Propionyl-CoA carboxylase alpha chain, mitochondrial (pcca) in Danio rerio

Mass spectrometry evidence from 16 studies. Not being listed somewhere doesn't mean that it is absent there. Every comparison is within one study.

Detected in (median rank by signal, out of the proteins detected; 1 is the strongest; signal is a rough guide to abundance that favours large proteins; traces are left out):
* ventricle | no. 95 of 5000 (1 study)
* atrium | no. 120 of 5300 (1 study)
* PAC2 cells | no. 270 of 6400 (1 study)
* heart | no. 130 of 1200 (1 study)
* heart ventricle | no. 100 of 440 (1 study)
* sperm | no. 420 of 4700 (1 study)
* liver | no. 360 of 3000 (2 studies, 300 to 430)
* heart atrium | no. 200 of 830 (1 study)
* gut | no. 210 of 480 (1 study)
* larval trunk | no. 780 of 5700 (1 study)
* larva | no. 760 of 3700 (2 studies, 660 to 860)
* eye | no. 690 of 2700 (1 study)
* embryo | no. 970 of 4600 (2 studies, 360 to 1600)
* endothelial cells | no. 790 of 2000 (1 study)
* testis | no. 750 of 1100 (1 study)

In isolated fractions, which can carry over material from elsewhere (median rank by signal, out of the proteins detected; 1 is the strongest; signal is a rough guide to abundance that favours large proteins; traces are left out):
* retina photoreceptors, outer segments | no. 77 of 1000 (1 study)